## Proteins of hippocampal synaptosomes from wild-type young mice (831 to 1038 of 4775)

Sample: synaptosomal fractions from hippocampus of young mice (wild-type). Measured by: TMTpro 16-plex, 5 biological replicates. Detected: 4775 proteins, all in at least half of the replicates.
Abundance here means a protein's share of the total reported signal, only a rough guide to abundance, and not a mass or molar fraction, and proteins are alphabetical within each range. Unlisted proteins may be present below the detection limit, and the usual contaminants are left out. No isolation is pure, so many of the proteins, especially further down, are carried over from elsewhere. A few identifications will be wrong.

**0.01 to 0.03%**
Gene name,Protein,Known location
Abcb7,"Iron-sulfur clusters transporter ABCB7, mitochondrial",mitochondrion
Abhd12,Lysophosphatidylserine lipase ABHD12,endoplasmic reticulum and mitochondrion
Abhd6,Monoacylglycerol lipase ABHD6,late endosome membrane and lysosome
Ablim1,Actin-binding LIM protein 1,cytoplasm and cytoskeleton
Ablim2/Ablim1/Dmtn/…,Actin-binding LIM protein 2,cytoplasm
Acaa1a,"3-ketoacyl-CoA thiolase A, peroxisomal",peroxisome
Acaca,Acetyl-CoA carboxylase 1,cytoplasm and cytosol
Acox1,Peroxisomal acyl-coenzyme A oxidase 1,peroxisome
Adam23,Disintegrin and metalloproteinase domain-containing protein 23,cell membrane and secreted
Adcy1,Adenylate cyclase type 1,membrane and cell membrane
Ak4,"Adenylate kinase 4, mitochondrial",mitochondrion
Aldh18a1,Delta-1-pyrroline-5-carboxylate synthase,mitochondrion
Aldh4a1,"Delta-1-pyrroline-5-carboxylate dehydrogenase, mitochondrial",mitochondrion
Anxa7,Annexin A7,
App,Amyloid-beta precursor protein,cell membrane and membrane
Aqp4,Aquaporin-4,cell membrane and basolateral cell membrane
Arhgap26,Rho GTPase-activating protein 26,cell junction and focal adhesion
Arhgap44,Rho GTPase-activating protein 44,cell projection and dendritic spine
Arhgef7,Rho guanine nucleotide exchange factor 7,cell junction and focal adhesion
Ass1,Argininosuccinate synthase,cytoplasm and cytosol
Blmh,Bleomycin hydrolase,cytoplasm and cytoplasmic granule
Bphl,Serine hydrolase BPHL,mitochondrion
Bpnt1,"3'(2'),5'-bisphosphate nucleotidase 1",
Brinp1,BMP/retinoic acid-inducible neural-specific protein 1,cytoplasm
C2cd2l,Phospholipid transfer protein C2CD2L,endoplasmic reticulum and cell membrane
Cadm1,Cell adhesion molecule 1,cell membrane and synaptic cell membrane
Cadps2/Cadps,Calcium-dependent secretion activator 2,cytoplasmic vesicle membrane and synapse
Calb2/Calb1,Calretinin,synapse and cell projection
Camk1d,Calcium/calmodulin-dependent protein kinase type 1D,cytoplasm and nucleus
Camsap1,Calmodulin-regulated spectrin-associated protein 1,cytoplasm and cytoskeleton
Cat,Catalase,peroxisome
Cbr1/Cbr3,Carbonyl reductase [NADPH] 1,cytoplasm
Ccdc47,PAT complex subunit CCDC47,endoplasmic reticulum and rough endoplasmic reticulum membrane
Cd200,OX-2 membrane glycoprotein,cell membrane
Cd47,Leukocyte surface antigen CD47,cell membrane
Cdh13,Cadherin-13,cell membrane and cytoplasm
Chchd3,MICOS complex subunit Mic19,mitochondrion and cytoplasm
Cit,Citron Rho-interacting kinase,cytoplasm
Clu,Clusterin,secreted and nucleus
Cnrip1,CB1 cannabinoid receptor-interacting protein 1,
Coro1b,Coronin-1B,cytoplasm and cytoskeleton
Coro2b,Coronin-2B,cytoplasm and cytoskeleton
Cotl1,Coactosin-like protein,cytoplasm and cytoskeleton
Csde1,Cold shock domain-containing protein E1,cytoplasm and stress granule
Csnk2a1,Casein kinase II subunit alpha,nucleus
Cspg5,Chondroitin sulfate proteoglycan 5,cell membrane and synaptic cell membrane
Cttnbp2,Cortactin-binding protein 2,cytoplasm and cell cortex
Cul2,Cullin-2,nucleus
Cul5,Cullin-5,nucleus
Cxadr,Coxsackievirus and adenovirus receptor homolog,cell membrane and basolateral cell membrane
Cyb5r1,NADH-cytochrome b5 reductase 1,membrane
Cyrib,CYFIP-related Rac1 interactor B,membrane and mitochondrion
Daam1,Disheveled-associated activator of morphogenesis 1,cytoplasm and cytoskeleton
Dbt,"Lipoamide acyltransferase component of branched-chain alpha-keto acid dehydrogenase complex, mitochondrial",mitochondrion
Diaph1,Protein diaphanous homolog 1,cell membrane and cell projection
Dlgap4,Disks large-associated protein 4,membrane
Dnaja3,"DnaJ homolog subfamily A member 3, mitochondrial",mitochondrion and cytoplasm
Dnajb11,DnaJ homolog subfamily B member 11,endoplasmic reticulum
Efr3b,Protein EFR3 homolog B,cell membrane and cytoplasm
Eif2s3x,"Eukaryotic translation initiation factor 2 subunit 3, X-linked",cytoplasm and cytosol
Eif4g1,Eukaryotic translation initiation factor 4 gamma 1,cytoplasm and nucleus
Elfn2,Protein phosphatase 1 regulatory subunit 29,membrane
Emc1,ER membrane protein complex subunit 1,endoplasmic reticulum
Erp29,Endoplasmic reticulum resident protein 29,endoplasmic reticulum and melanosome
Exoc7,Exocyst complex component 7,cytoplasm and cytosol
Fabp3,"Fatty acid-binding protein, heart",cytoplasm
Fabp5,Fatty acid-binding protein 5,cytoplasm and nucleus
Fabp7,"Fatty acid-binding protein, brain",cytoplasm
Fahd2a,"Oxaloacetate tautomerase Fahd2a, mitochondrial",mitochondrion
Farsb,Phenylalanine--tRNA ligase beta subunit,cytoplasm
Fkbp4,Peptidyl-prolyl cis-trans isomerase FKBP4,cytoplasm and cytosol
Gabbr1,Gamma-aminobutyric acid type B receptor subunit 1,cell membrane and postsynaptic cell membrane
Gad2,Glutamate decarboxylase 2,cytoplasm and cytosol
Gak/Dnajc6,Cyclin-G-associated kinase,cytoplasm and perinuclear region
Gars1,Glycine--tRNA ligase,cytoplasm and mitochondrion
Gfm1,"Elongation factor G, mitochondrial",mitochondrion
Gja1,Gap junction alpha-1 protein,cell membrane and cell junction
Glg1,Golgi apparatus protein 1,cell membrane and Golgi
Glrx3,Glutaredoxin-3,cytoplasm and cytosol
Gnai1,Guanine nucleotide-binding protein G(i) subunit alpha-1,nucleus and cytoplasm
Gria3,Glutamate receptor 3,cell membrane and postsynaptic cell membrane
Grk2/Grk3,Beta-adrenergic receptor kinase 1,cytoplasm and cell membrane
Gsk3a/Gsk3b,Glycogen synthase kinase-3 alpha,
Gstp1,Glutathione S-transferase P 1,cytoplasm and mitochondrion
Gucy1b1,Guanylate cyclase soluble subunit beta-1,cytoplasm
Hadh,"Hydroxyacyl-coenzyme A dehydrogenase, mitochondrial",mitochondrion and nucleus
Hagh,"Hydroxyacylglutathione hydrolase, mitochondrial",mitochondrion and cytoplasm
Hcn1,Potassium/sodium hyperpolarization-activated cyclic nucleotide-gated channel 1,cell membrane
Hnrnpd/Hnrnpdl,Heterogeneous nuclear ribonucleoprotein D0,nucleus and cytoplasm
Hsd17b10,3-hydroxyacyl-CoA dehydrogenase type-2,mitochondrion
Htt,Huntingtin,cytoplasm and nucleus
Igsf8,Immunoglobulin superfamily member 8,cell membrane
Itgav,Integrin alpha-V,cell membrane and cell junction
Lasp1,LIM and SH3 domain protein 1,cytoplasm and cell cortex
Mapre1,Microtubule-associated protein RP/EB family member 1,cytoplasm and cytoskeleton
Me1,NADP-dependent malic enzyme,cytoplasm
Mgll,Monoglyceride lipase,cytoplasm and cytosol
Micu1,"Calcium uptake protein 1, mitochondrial",mitochondrion
Mpc2,Mitochondrial pyruvate carrier 2,mitochondrion
Mprip,Myosin phosphatase Rho-interacting protein,cytoplasm and cytoskeleton
Mpst,3-mercaptopyruvate sulfurtransferase,cytoplasm and mitochondrion
Msn,Moesin,cell membrane and cytoplasm
Mtch1,Mitochondrial carrier homolog 1,mitochondrion
Mtor,Serine/threonine-protein kinase mTOR,lysosome and endoplasmic reticulum
Mycbp2,E3 ubiquitin-protein ligase MYCBP2,nucleus and cell projection
Nap1l1,Nucleosome assembly protein 1-like 1,nucleus and cytoplasm
Nav1,Neuron navigator 1,cytoplasm and cytoskeleton
Naxd,ATP-dependent (S)-NAD(P)H-hydrate dehydratase,mitochondrion
Ndufs4,"NADH dehydrogenase [ubiquinone] iron-sulfur protein 4, mitochondrial",mitochondrion
Nefh,Neurofilament heavy polypeptide,cytoplasm and cytoskeleton
Negr1,Neuronal growth regulator 1,cell membrane
Nf1,Neurofibromin,nucleus and nucleolus
Nipsnap3b,Protein NipSnap homolog 3B,cytoplasm and cytosol
Nlgn3,Neuroligin-3,cell membrane and synapse
Nptxr,Neuronal pentraxin receptor,membrane
Nrxn2,Neurexin-2,presynaptic cell membrane
Numbl,Numb-like protein,cytoplasm
Osbp,Oxysterol-binding protein 1,cytoplasm and cytosol
Osbpl8,Oxysterol-binding protein-related protein 8,endoplasmic reticulum and nucleus
Pa2g4,Proliferation-associated protein 2G4,cytoplasm and nucleus
Pcbp2,Poly(rC)-binding protein 2,nucleus and cytoplasm
Pcmt1,Protein-L-isoaspartate(D-aspartate) O-methyltransferase,cytoplasm and cytosol
Pdk3,"[Pyruvate dehydrogenase (acetyl-transferring)] kinase isozyme 3, mitochondrial",mitochondrion
Pebp1,Phosphatidylethanolamine-binding protein 1,cytoplasm
Pex5l,PEX5-related protein,cytoplasm and membrane
Pgd,"6-phosphogluconate dehydrogenase, decarboxylating",cytoplasm
Pgrmc1,Membrane-associated progesterone receptor component 1,microsome membrane and endoplasmic reticulum
Phyhipl,Phytanoyl-CoA hydroxylase-interacting protein-like,
Pip4k2a/Pip4k2b,Phosphatidylinositol 5-phosphate 4-kinase type-2 alpha,cell membrane and nucleus
Pls3,Plastin-3,cytoplasm
Plxna3/Plxna1/Plxna2/…,Plexin-A3,cell membrane
Plxnb1,Plexin-B1,cell membrane
Plxnb2,Plexin-B2,cell membrane
Pmpca,Mitochondrial-processing peptidase subunit alpha,mitochondrion
Ppp2r2d/Ppp2r2b/Ppp2r2a,Serine/threonine-protein phosphatase 2A 55 kDa regulatory subunit B delta isoform,cytoplasm
Ppp2r5c,Serine/threonine-protein phosphatase 2A 56 kDa regulatory subunit gamma isoform,nucleus and chromosome
Prep,Prolyl endopeptidase,cytoplasm
Prkacb,cAMP-dependent protein kinase catalytic subunit beta,cytoplasm and cell membrane
Prkar1a,cAMP-dependent protein kinase type I-alpha regulatory subunit,cell membrane
Prrc2c,Protein PRRC2C,cytoplasm and stress granule
Psat1,Phosphoserine aminotransferase,
Psma7,Proteasome subunit alpha type-7,cytoplasm and nucleus
Psmb7,Proteasome subunit beta type-7,cytoplasm and nucleus
Psmd12,26S proteasome non-ATPase regulatory subunit 12,
Psmd3,26S proteasome non-ATPase regulatory subunit 3,
Psmd6,26S proteasome non-ATPase regulatory subunit 6,
Ptpn11,Tyrosine-protein phosphatase non-receptor type 11,cytoplasm
Purb,Transcriptional regulator protein Pur-beta,nucleus
Pygl/Pygm/Pygb,"Glycogen phosphorylase, liver form",cytoplasm and cytosol
Qdpr,Dihydropteridine reductase,
Rab3gap2,Rab3 GTPase-activating protein non-catalytic subunit,cytoplasm and endoplasmic reticulum
Rabep1,Rab GTPase-binding effector protein 1,cytoplasm and early endosome
Rabgap1,Rab GTPase-activating protein 1,cytoplasm and cytosol
Rap2c/Rap2b/Rap2a,Ras-related protein Rap-2c,cytoplasm and recycling endosome membrane
Rdh14,Retinol dehydrogenase 14,
Rnh1,Ribonuclease inhibitor,cytoplasm and nucleus
Robo2/Robo1,Roundabout homolog 2,membrane
Rogdi,Protein rogdi homolog,nucleus and presynapse
Rpl10a,Large ribosomal subunit protein uL1,cytoplasm
Rpl13a,Large ribosomal subunit protein uL13,cytoplasm
Rpl15,Large ribosomal subunit protein eL15,cytoplasm
Rpl7a,Large ribosomal subunit protein eL8,cytoplasm
Rpl8,Large ribosomal subunit protein uL2,cytoplasm
Rpn2,Dolichyl-diphosphooligosaccharide--protein glycosyltransferase subunit 2,endoplasmic reticulum
Rras2,Ras-related protein R-Ras2,cell membrane and Golgi
Sarm1,NAD(+) hydrolase SARM1,cytoplasm and cell projection
Scn2b,Sodium channel regulatory subunit beta-2,cell membrane and cell projection
Sec23a,Protein transport protein Sec23A,cytoplasmic vesicle and copii-coated vesicle membrane
Sh3gl1,Endophilin-A2,cytoplasm and early endosome membrane
Sh3glb1/Sh3glb2,Endophilin-B1,cytoplasm and Golgi
Slc1a4,Neutral amino acid transporter A,membrane and melanosome
Slc25a1,"Tricarboxylate transport protein, mitochondrial",mitochondrion
Slc27a4,Long-chain fatty acid transport protein 4,endoplasmic reticulum
Slc6a17,Sodium-dependent neutral amino acid transporter SLC6A17,cytoplasmic vesicle and secretory vesicle
Slmap,Sarcolemmal membrane-associated protein,cell membrane and sarcolemma
Sorbs1,Sorbin and SH3 domain-containing protein 1,cell junction and adherens junction
Strap,Serine-threonine kinase receptor-associated protein,cytoplasm and nucleus
Strn,Striatin,cytoplasm and membrane
Stx12,Syntaxin-12,endosome membrane and Golgi
Syncrip,Heterogeneous nuclear ribonucleoprotein Q,nucleus and nucleoplasm
Syt12,Synaptotagmin-12,cytoplasmic vesicle and secretory vesicle
Tagln3,Transgelin-3,
Taok1,Serine/threonine-protein kinase TAO1,cytoplasm
Tars1,"Threonine--tRNA ligase 1, cytoplasmic",cytoplasm
Tecpr1,Tectonin beta-propeller repeat-containing protein 1,cytoplasmic vesicle and autophagosome membrane
Tecr,Very-long-chain enoyl-CoA reductase,endoplasmic reticulum
Tenm4,Teneurin-4,cell membrane and cell projection
Tf,Serotransferrin,secreted
Tfrc,Transferrin receptor protein 1,cell membrane and melanosome
Thop1,Thimet oligopeptidase,cytoplasm
Tjp1,Tight junction protein 1,cell membrane and cell junction
Tln1,Talin-1,cell projection and ruffle membrane
Tmem30a,Cell cycle control protein 50A,membrane and cell membrane
Tom1l2,TOM1-like protein 2,
Tpm3,Tropomyosin alpha-3 chain,cytoplasm and cytoskeleton
Traf3,TNF receptor-associated factor 3,cytoplasm and endosome
Trap1,"Heat shock protein 75 kDa, mitochondrial",mitochondrion
Twf2/Twf1,Twinfilin-2,cytoplasm and cytoskeleton
Ube2n,Ubiquitin-conjugating enzyme E2 N,nucleus and cytoplasm
Uggt1,UDP-glucose:glycoprotein glucosyltransferase 1,endoplasmic reticulum
Usp14,Ubiquitin carboxyl-terminal hydrolase 14,cytoplasm and cell membrane
Vat1l,Synaptic vesicle membrane protein VAT-1 homolog-like,
Vps29,Vacuolar protein sorting-associated protein 29,cytoplasm and membrane
Vps45,Vacuolar protein sorting-associated protein 45,Golgi and endosome membrane
Vps52,Vacuolar protein sorting-associated protein 52 homolog,Golgi and endosome membrane
Vwa8,von Willebrand factor A domain-containing protein 8,mitochondrion
Wdr47,WD repeat-containing protein 47,cytoplasm and cytoskeleton
Xpnpep1,Xaa-Pro aminopeptidase 1,cytoplasm and cytosol